LRRC59 Uncharacterized protein in Cavia porcellus [A0A286XRJ1]

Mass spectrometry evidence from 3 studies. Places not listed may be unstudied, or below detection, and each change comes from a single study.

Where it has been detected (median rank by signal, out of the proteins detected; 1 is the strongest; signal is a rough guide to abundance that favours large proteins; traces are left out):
  cochlea — #330 of 1300 (1 study)
  sclera — #740 of 6100 (1 study)
  choroid — #970 of 6700 (1 study)
  retina — #1000 of 6600 (1 study)

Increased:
  aortic constriction plus isoproterenol heart failure vs sham control [left ventricle free wall of guinea pig hearts]: 1.5-fold (n=4)